## Per3 – Period circadian protein homolog 3, Mus musculus

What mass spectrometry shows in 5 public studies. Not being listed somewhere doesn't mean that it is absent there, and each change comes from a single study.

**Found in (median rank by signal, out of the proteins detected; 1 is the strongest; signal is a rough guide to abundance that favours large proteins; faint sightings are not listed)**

• lung tumor  no. 2800 of 5500 (1 study)
• cortical GFP-negative cells  no. 2800 of 4700 (1 study)

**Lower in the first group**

• day 3 vs day 0 of reprogramming, wild-type [mouse embryonic fibroblasts and early iPSC colonies during reprogramming with Yamanaka factors]: 3.3× (n=3)
• day 3 vs day 0 of reprogramming, CYLD-deficient [mouse embryonic fibroblasts and early iPSC colonies during reprogramming with Yamanaka factors]: 1.9× (n=3)

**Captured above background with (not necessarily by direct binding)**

• anti-PER2 immunoprecipitation vs IgG control, wild-type extract [immunoprecipitates from liver nuclear extracts of mice]: quantified only in PER2 IP wild-type (n=2)
• anti-PER2 immunoprecipitation from wild-type vs Per1/2 knockout extract [immunoprecipitates from liver nuclear extracts of mice]: quantified only in PER2 IP wild-type (n=2)
• BMAL1 pull-down vs control IgG [anti-BMAL1, anti-CLOCK and control IgG chromatin pull-downs from crosslinked nuclear extracts of liver of adult C57BL/6N mice]: quantified only in Liver BMAL1 (n=4)
• BMAL1 pull-down vs control IgG [anti-BMAL1, anti-CLOCK and control IgG chromatin pull-downs from crosslinked nuclear extracts of lung of adult C57BL/6N mice]: quantified only in Lung BMAL1 (n=4)